== Jerky protein homolog (JRK) in Homo sapiens ==

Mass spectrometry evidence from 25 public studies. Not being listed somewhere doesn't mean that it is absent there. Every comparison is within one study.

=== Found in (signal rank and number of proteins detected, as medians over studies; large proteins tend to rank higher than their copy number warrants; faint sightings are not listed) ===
  blastocyst [no. 1800 of 5800 (1 study)]
  MAST109 cells [no. 3500 of 8700 (1 study)]
  KCNR cells [no. 3500 of 8700 (1 study)]
  Mast97 cells [no. 3500 of 8700 (1 study)]
  JJN-3 cells [no. 3900 of 8400 (1 study)]
  Jurkat cells [no. 4300 of 7700 (1 study)]
  OCI-Ly1 cells [no. 5000 of 7900 (1 study)]
  D283 Med cells [no. 5500 of 9600 (1 study)]
  medulloblastoma [no. 5400 of 8200 (1 study)]
  medulloblastoma tumor [no. 5500 of 8300 (1 study)]
  HepG2 cells [no. 5700 of 8200 (1 study)]
  iPSC-derived cardiomyocytes [no. 6700 of 11000 (1 study)]
  embryoid bodies [no. 6300 of 9500 (1 study)]
  A375 cells [no. 6200 of 9000 (1 study)]
  Merkel cell carcinoma xenograft tumor (Homo sapiens with Mus musculus) [no. 6900 of 11000 (1 study)]

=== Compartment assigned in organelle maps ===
  nucleus [NCI-H1975 cells]

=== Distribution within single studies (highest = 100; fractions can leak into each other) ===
  HCC1599 cells 100, HCC1937 cells 84, HCC2157 cells 63, BT-549 cells 61, down to MDA-MB-468 cells 41

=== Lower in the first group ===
  EBV infection (7 days) vs uninfected, in primary B cells isolated from human peripheral blood and cultured: 1.6× (n=3)
  EBV infection (14 days) vs uninfected, in primary B cells isolated from human peripheral blood and cultured: 1.6× (n=3)
  EBV infection (28 days) vs uninfected, in primary B cells isolated from human peripheral blood and cultured: 1.7× (n=3)
  miR-34a vs negative control siRNA, in human HEK293T cells: 1.4× (n=5)
  abasic-modified miR-34a vs negative control siRNA, in human HEK293T cells: 1.3× (n=5)
  narciclasine (24 h) vs DMSO, in human HMC3 microglial cells: 3.3× (n=3)
  DMAG-17 (3 days) vs untreated, in proliferative early-passage human IMR90 lung fibroblasts: quantified only in untreated (n=3)
  serum starvation (0.01% FBS, 1 day) vs complete medium, in proliferative early-passage human IMR90 lung fibroblasts: quantified only in untreated (n=3)
  day 13 of differentiation vs day 0 iPSCs, in human Ff-I01 iPSCs differentiated into hepatocyte-like cells in 2D culture: 2.6× (n=3)
  day 17 of differentiation vs day 0 iPSCs, in human Ff-I01 iPSCs differentiated into hepatocyte-like cells in 2D culture: 3.9× (n=2)
  day 21 of differentiation vs day 0 iPSCs, in human Ff-I01 iPSCs differentiated into hepatocyte-like cells in 2D culture: 3.8× (n=3)
  long-term estrogen-deprived (LTED) vs parental, both serum-starved and unstimulated, in human MCF7 breast cancer cells: 2.3× (n=3)
  IFN-γ (48 h) vs no IFN-γ, both with PTP4A1 siRNA, in human NCI-H1944 lung adenocarcinoma cells: 1.3× (n=3)
  PRLX-93936 (500 nM, 10 h) vs DMSO, in human PANC-1 pancreatic cancer cells: 1.8× (n=3)

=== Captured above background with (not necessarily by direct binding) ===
  GFP-PRICKLE1 pull-down vs GFP alone, in anti-GFP pull-downs from human MDA-MB-231 breast cancer cells stably expressing GFP or GFP-PRICKLE1: quantified only in GFP-PRICKLE1 (n=2)
  TurboID-TRIM52 pull-down vs TurboID-EGFP pull-down, both with epoxomicin, in streptavidin pull-downs of biotinylated proteins from human RKO cells expressing TurboID-TRIM52 vs streptavidin pull-downs of biotinylated proteins from human RKO cells expressing TurboID-EGFP: 7.5× (n=3)

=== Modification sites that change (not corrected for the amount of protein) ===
  K4 acetylation (O75564): MS-275 (3 µM, 24 h) vs untreated, in human HAP1 cells: 2× higher (n=3)
  S457 phosphorylation (O75564): 10% serum (10 min) vs untreated, in human BT-474 cells: 2.1× lower (n=4)
  S457 phosphorylation (O75564): 10% serum (10 min) vs untreated, in human DLD-1 cells: 2.3× lower (n=4)
  S457 phosphorylation (O75564): 10% serum (10 min) vs untreated, in human ML-1 cells: 8.3× lower (n=4)